# TGGT1_235020, putative COPI protein in Toxoplasma gondii [S7UVW7]

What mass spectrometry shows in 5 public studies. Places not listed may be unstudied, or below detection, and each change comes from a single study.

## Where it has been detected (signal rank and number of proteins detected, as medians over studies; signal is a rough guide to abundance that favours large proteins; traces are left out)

tachyzoites | no. 390 of 4400 (3 studies, 390 to 420)
cultured cells | no. 410 of 2600 (1 study)

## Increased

Toxoplasma gondii infection vs uninfected, in cultured human cells: quantified only in infected (n=6)